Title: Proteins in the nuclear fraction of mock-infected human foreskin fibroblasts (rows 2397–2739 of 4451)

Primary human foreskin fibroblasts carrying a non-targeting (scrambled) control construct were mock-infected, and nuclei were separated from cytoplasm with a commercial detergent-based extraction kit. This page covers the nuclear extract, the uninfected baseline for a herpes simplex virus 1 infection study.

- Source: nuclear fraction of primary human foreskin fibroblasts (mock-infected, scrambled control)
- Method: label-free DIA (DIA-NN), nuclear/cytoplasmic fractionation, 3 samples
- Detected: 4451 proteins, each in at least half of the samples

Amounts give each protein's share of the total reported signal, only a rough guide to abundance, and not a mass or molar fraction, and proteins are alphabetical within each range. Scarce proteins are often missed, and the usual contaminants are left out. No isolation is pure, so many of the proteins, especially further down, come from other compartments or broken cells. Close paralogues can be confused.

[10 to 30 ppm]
ACAD9: annotated in: mitochondrion; ACSL3: annotated in: mitochondrion and peroxisome; ACVR1: annotated in: membrane; ADGRE5: annotated in: cell membrane and secreted; ADK: annotated in: nucleus and cytoplasm; AGPAT5: annotated in: endoplasmic reticulum and nucleus; AIP: annotated in: cytoplasm; AKR1C3: annotated in: cytoplasm; ALDH3B1: annotated in: cell membrane; ALDH9A1: annotated in: cytoplasm and cytosol.
AMOT: annotated in: cell junction and tight junction; AP1S1: annotated in: Golgi and cytoplasmic vesicle membrane; AP3M1: annotated in: Golgi and cytoplasmic vesicle membrane; APEX1: annotated in: nucleus and nucleolus; ARGLU1: annotated in: nucleus and chromosome; ARL1: annotated in: Golgi and membrane; ARL8B: annotated in: late endosome membrane and lysosome; ARMC1: annotated in: cytoplasm and mitochondrion; ASS1: annotated in: cytoplasm and cytosol; ATF7IP: annotated in: nucleus.
ATIC: annotated in: cytoplasm and cytosol; ATP11A/ATP11C/ATP11B: annotated in: cell membrane and early endosome; ATP1B1: annotated in: cell membrane and apical cell membrane; ATXN2: annotated in: cytoplasm; AURKB: annotated in: nucleus and chromosome; BCKDK: annotated in: mitochondrion; BCLAF3: annotated in: mitochondrion; BEND3: annotated in: nucleus and nucleolus; BLVRB: annotated in: cytoplasm; BRD8: annotated in: nucleus.
BRMS1L: annotated in: nucleus; BUD23: annotated in: nucleus and nucleoplasm; C1orf198: annotated in: cytoplasm; CABIN1: annotated in: nucleus; CALCOCO1: annotated in: cytoplasm and nucleus; CAMK2D: annotated in: cell membrane and sarcolemma; CARS2: annotated in: mitochondrion; CBX8: annotated in: nucleus; CCDC61: annotated in: cytoplasm and cytoskeleton; CCNK: annotated in: nucleus.
CCNT1: annotated in: nucleus; CD151: annotated in: cell membrane; CDC42BPA: annotated in: cytoplasm and cell projection; CDIPT: annotated in: endoplasmic reticulum and cell membrane; CDK5RAP2: annotated in: cytoplasm and cytoskeleton; CDK5RAP3: annotated in: endoplasmic reticulum and cytoplasm; CDKN2AIP: annotated in: nucleus and nucleoplasm; CENPU: annotated in: cytoplasm and nucleus; CEP120: annotated in: cytoplasm and cytoskeleton; CEP43: annotated in: cytoplasm and cytoskeleton.
CHMP1A: annotated in: cytoplasm and endosome membrane; CNN3; CNP: annotated in: membrane and melanosome; COL22A1: annotated in: secreted and extracellular space; COPS5: annotated in: cytoplasm and cytosol; COPS6: annotated in: nucleus and cytoplasm; COPS7A: annotated in: cytoplasm and nucleus; COPS8: annotated in: cytoplasm and nucleus; COX7B: annotated in: mitochondrion; CPS1: annotated in: mitochondrion and nucleus.
CSNK1G1/CSNK1G3: annotated in: cytoplasm; CTNNAL1: annotated in: cytoplasm and cytoskeleton; CYC1: annotated in: mitochondrion; CYLD: annotated in: cytoplasm and perinuclear region; DAG1: annotated in: secreted and extracellular space; DAPK3: annotated in: nucleus and pml body; DBNL: annotated in: cytoplasm and cytoskeleton; DCTN3: annotated in: cytoplasm and cytoskeleton; DCTN4: annotated in: cytoplasm and cytoskeleton; DDR2: annotated in: cell membrane.
DDX19A/DDX19B: annotated in: cytoplasm and nucleus; DERA: annotated in: cytoplasm and cytoplasmic granule; DHX29: annotated in: cytoplasm; DIS3: annotated in: cytoplasm and nucleus; DLAT: annotated in: mitochondrion; DNAJB1: annotated in: cytoplasm and nucleus; DNASE1L1: annotated in: endoplasmic reticulum; DNM2: annotated in: cytoplasm and cytoskeleton; DPF3: annotated in: nucleus; DPY19L1: annotated in: endoplasmic reticulum.
DRAP1: annotated in: nucleus; DSEL: annotated in: membrane; DTNA: annotated in: cytoplasm and synapse; DUSP11: annotated in: nucleus; DYNC1I2: annotated in: cytoplasm and cytoskeleton; DYNC1LI1: annotated in: cytoplasm and chromosome; ECM1: annotated in: secreted and extracellular space; ECPAS: annotated in: endoplasmic reticulum and endosome; EIF1B/EIF1; EIF3J: annotated in: cytoplasm.
EIF3M: annotated in: cytoplasm; EIF4H: annotated in: cytoplasm and perinuclear region; ELOVL1: annotated in: endoplasmic reticulum; EMSY: annotated in: nucleus; EPC2: annotated in: nucleus; ERAP1: annotated in: endoplasmic reticulum; ERC1: annotated in: cytoplasm and cytoskeleton; ERCC1: annotated in: nucleus and cytoplasm; ERGIC2: annotated in: endoplasmic reticulum and Golgi; ERO1A: annotated in: endoplasmic reticulum and Golgi.
ERP29: annotated in: endoplasmic reticulum and melanosome; ETHE1: annotated in: cytoplasm and nucleus; EXOG: annotated in: mitochondrion; FAM50A: annotated in: nucleus; FAR1: annotated in: peroxisome; FARSA: annotated in: cytoplasm; FARSB: annotated in: cytoplasm; FBLN1: annotated in: secreted and extracellular space; FBN1: annotated in: secreted and extracellular space; FBXL6.
FBXO11: annotated in: nucleus and chromosome; FH: annotated in: mitochondrion and cytoplasm; FOXRED1: annotated in: mitochondrion; FYN: annotated in: cytoplasm and nucleus; GAK: annotated in: cytoplasm and perinuclear region; GALNT1: annotated in: Golgi and secreted; GARS1: annotated in: cytoplasm and cell projection; GBE1; GDI2: annotated in: cytoplasm and membrane; GFPT1.
GJC1: annotated in: cell membrane and cell junction; GLCE: annotated in: Golgi; GLRX3: annotated in: cytoplasm and cytosol; GLUD1: annotated in: mitochondrion and endoplasmic reticulum; GMFB; GORASP1: annotated in: Golgi and endoplasmic reticulum; GOT2: annotated in: mitochondrion and cell membrane; GPALPP1; GPI: annotated in: cytoplasm and secreted; GPR89A/GPR89B: annotated in: Golgi.
GRN: annotated in: secreted and lysosome; GRPEL1: annotated in: mitochondrion; GSTO1: annotated in: cytoplasm and cytosol; GTF2H4: annotated in: nucleus; HELLS: annotated in: nucleus; HERC2: annotated in: cytoplasm and cytoskeleton; HMG20B: annotated in: nucleus and chromosome; HMGB1: annotated in: nucleus and chromosome; HMGB2: annotated in: nucleus and chromosome; HMGB3: annotated in: nucleus and chromosome.
HSD17B10: annotated in: mitochondrion; HSDL2: annotated in: peroxisome and mitochondrion; HSPA4L: annotated in: cytoplasm and nucleus; HTRA1: annotated in: cell membrane and secreted; HYOU1: annotated in: endoplasmic reticulum; IARS2: annotated in: mitochondrion; IDH1: annotated in: cytoplasm and cytosol; IGFBP3: annotated in: secreted and nucleus; IPO9: annotated in: cytoplasm and nucleus; ISG15: annotated in: cytoplasm and secreted.
ITFG1: annotated in: secreted and membrane; ITGA3: annotated in: cell membrane and cell projection; ITGA6: annotated in: cell membrane; JAK1: annotated in: endomembrane system; KAT14: annotated in: nucleus and cytoplasm; KAT5: annotated in: nucleus and chromosome; KDM2A: annotated in: nucleus and nucleoplasm; KDM6B: annotated in: nucleus; KLC1: annotated in: cell projection and growth cone; L3MBTL3: annotated in: nucleus.
LACC1: annotated in: cytoplasm and nucleus; LETM1: annotated in: mitochondrion; LGALS3BP: annotated in: secreted and extracellular space; LHFPL2: annotated in: membrane; LIMS1: annotated in: cell junction and focal adhesion; LRCH1: annotated in: cytoplasm; LSG1: annotated in: cytoplasm and endoplasmic reticulum; LYZ: annotated in: secreted; MAEA: annotated in: cytoplasm and nucleus; MAIP1: annotated in: mitochondrion.
MAN1B1: annotated in: endoplasmic reticulum; MARVELD1: annotated in: cell membrane and cytoplasm; MAU2: annotated in: nucleus and nucleoplasm; MCOLN1: annotated in: late endosome membrane and lysosome; MED13: annotated in: nucleus; MED18: annotated in: nucleus; MED26: annotated in: nucleus; MED6: annotated in: nucleus; MFF: annotated in: mitochondrion and peroxisome; MFSD1: annotated in: lysosome.
MFSD5: annotated in: cell membrane; MGA: annotated in: nucleus; MICU1: annotated in: mitochondrion; MIER1: annotated in: nucleus and cytoplasm; MLLT1: annotated in: nucleus; MORF4L1: annotated in: nucleus; MRPL11: annotated in: mitochondrion; MRPL38: annotated in: mitochondrion; MRPS7: annotated in: mitochondrion; MT-ND1: annotated in: mitochondrion.
MTARC2: annotated in: mitochondrion and peroxisome; MTHFD1L: annotated in: mitochondrion; NADSYN1; NCEH1: annotated in: cell membrane and microsome; NCKAP1: annotated in: cell membrane and cell projection; NCLN: annotated in: endoplasmic reticulum; NCOA4: annotated in: cytoplasmic vesicle and autophagosome; NDUFA7: annotated in: mitochondrion; NMT1: annotated in: cytoplasm and cytosol; NSMCE1: annotated in: nucleus and chromosome.
NSMCE3: annotated in: cytoplasm and nucleus; PAFAH1B1: annotated in: cytoplasm and cytoskeleton; PALM: annotated in: cell membrane and cell projection; PARD3B: annotated in: endomembrane system and cell junction; PAXIP1: annotated in: nucleus and chromosome; PDCD7: annotated in: nucleus; PDE8A; PEX12: annotated in: peroxisome; PFN2: annotated in: cytoplasm and cytoskeleton; PGS1: annotated in: mitochondrion.
PHC3: annotated in: nucleus; PHF1: annotated in: nucleus and cytoplasm; PHF23: annotated in: nucleus and cytoplasm; PIP4K2B: annotated in: endoplasmic reticulum and cell membrane; PKP4: annotated in: cell junction and desmosome; PLD3: annotated in: endoplasmic reticulum and lysosome; PLEKHA5: annotated in: cytoplasm; PNPLA6: annotated in: endoplasmic reticulum; POLE3: annotated in: nucleus; POLR3A: annotated in: nucleus and cytoplasm.
POMGNT1: annotated in: Golgi; POR: annotated in: endoplasmic reticulum; PPIL4: annotated in: nucleus; PRAF2: annotated in: endosome membrane; PRDX4: annotated in: cytoplasm and endoplasmic reticulum; PRKG2: annotated in: apical cell membrane; PSEN1/PSEN2: annotated in: endoplasmic reticulum and Golgi; PSME4: annotated in: cytoplasm and cytosol; PTMA: annotated in: nucleus; PTPRG: annotated in: membrane.
PUM1: annotated in: cytoplasm and p-body; PXMP2: annotated in: peroxisome; PYCR1: annotated in: mitochondrion; RAB12: annotated in: recycling endosome membrane and lysosome; RAB1A: annotated in: Golgi and endoplasmic reticulum; RAB3A: annotated in: cytoplasm and cytosol; RAB5B: annotated in: cell membrane and early endosome membrane; RAI1: annotated in: cytoplasm and nucleus; RBMS2: annotated in: nucleus; RBPMS: annotated in: nucleus and cytoplasm.
RFC3: annotated in: nucleus; RFX1: annotated in: nucleus; RGS20: annotated in: membrane and nucleus; RNF40: annotated in: nucleus; RPA3: annotated in: nucleus; RPP40: annotated in: nucleus and nucleolus; RSBN1L: annotated in: nucleus; RSU1; SACM1L: annotated in: endoplasmic reticulum and Golgi; SAR1A: annotated in: endoplasmic reticulum and Golgi.
SCAMP4: annotated in: membrane; SCCPDH; SCIN: annotated in: cytoplasm and cytoskeleton; SCP2: annotated in: peroxisome and cytoplasm; SCYL1: annotated in: cytoplasm and cytoskeleton; SDC4: annotated in: membrane and secreted; SDHB: annotated in: mitochondrion; SEC31A: annotated in: cytoplasm and cytoplasmic vesicle; SEC63: annotated in: endoplasmic reticulum; SERBP1: annotated in: cytoplasm and nucleus.
SERINC1: annotated in: endoplasmic reticulum; SERPINE2: annotated in: secreted and extracellular space; SERPINF1: annotated in: secreted and melanosome; SLC12A9: annotated in: cell membrane and lysosome; SLC25A12: annotated in: mitochondrion; SLC25A22: annotated in: mitochondrion; SLC30A7: annotated in: Golgi and cytoplasmic vesicle; SLC35C1: annotated in: Golgi; SLC49A4: annotated in: lysosome; SLC4A7: annotated in: basolateral cell membrane and apical cell membrane.
SLC5A3: annotated in: apical cell membrane and basolateral cell membrane; SLC9A1: annotated in: cell membrane and basolateral cell membrane; SLIRP: annotated in: mitochondrion and nucleus; SNIP1: annotated in: nucleus; SNX17: annotated in: cytoplasm and early endosome; SP140L; SRP54: annotated in: nucleus and cytoplasm; STX3: annotated in: apical cell membrane and nucleus; STX8: annotated in: membrane; SUCLG1: annotated in: mitochondrion.
SUGP1: annotated in: nucleus; SYNJ2BP: annotated in: mitochondrion; SYNPO: annotated in: cytoplasm and cytoskeleton; TAF6L: annotated in: nucleus; TALDO1: annotated in: nucleus and cytoplasm; TAX1BP1: annotated in: cytoplasm and mitochondrion; TBC1D2B: annotated in: early endosome; TERF2IP: annotated in: nucleus and cytoplasm; TIMMDC1: annotated in: mitochondrion; TKFC.
TMED3: annotated in: endoplasmic reticulum and Golgi; TMEM14C: annotated in: mitochondrion; TMEM231: annotated in: cell projection and cilium membrane; TMEM245: annotated in: membrane; TMEM51: annotated in: membrane; TMUB1: annotated in: membrane and postsynaptic cell membrane; TMX1: annotated in: endoplasmic reticulum and mitochondrion; TMX3: annotated in: endoplasmic reticulum; TNPO2: annotated in: cytoplasm and nucleus; TOE1: annotated in: nucleus and nucleolus.
TPP1: annotated in: lysosome and melanosome; TPST2: annotated in: Golgi; TRAM2: annotated in: membrane; TRAPPC4: annotated in: postsynaptic cell membrane and Golgi; TRIM24: annotated in: nucleus and cytoplasm; TRIM32: annotated in: cytoplasm and mitochondrion; TRMT112: annotated in: nucleus and nucleoplasm; TRPM7: annotated in: cell membrane and cytoplasmic vesicle membrane; TSSC4: annotated in: nucleus and cytoplasm; UACA: annotated in: nucleus and cytoplasm.
UBA6; UBE2L3: annotated in: nucleus and cytoplasm; UBE3C; UBN1: annotated in: nucleus and nucleoplasm; UHRF1: annotated in: nucleus; UQCR10: annotated in: mitochondrion; UQCRQ: annotated in: mitochondrion; VASP: annotated in: cytoplasm and cytoskeleton; VPS11: annotated in: endosome and late endosome membrane; VRK2: annotated in: cytoplasm and endoplasmic reticulum.
WASF2: annotated in: cytoplasm and cytoskeleton; WASH6P: annotated in: early endosome membrane and recycling endosome membrane; WDR11: annotated in: cytoplasm and cytoskeleton; WDR76; WDR77: annotated in: nucleus and cytoplasm; WDR89; WRNIP1: annotated in: nucleus and cytoplasm; XPC: annotated in: nucleus and chromosome; XPR1: annotated in: cell membrane; XYLT1: annotated in: Golgi and secreted.
YEATS4: annotated in: nucleus; YIPF5: annotated in: endoplasmic reticulum and Golgi; ZBTB1: annotated in: nucleus and nucleoplasm; ZBTB11: annotated in: nucleus and nucleolus; ZBTB4: annotated in: nucleus and chromosome; ZC3H7B: annotated in: nucleus; ZFC3H1: annotated in: nucleus; ZNF106: annotated in: nucleus and nucleolus; ZNF512B: annotated in: nucleus; ZNF532: annotated in: nucleus.
ZNF609: annotated in: nucleus; ZNHIT6; ZZZ3: annotated in: nucleus.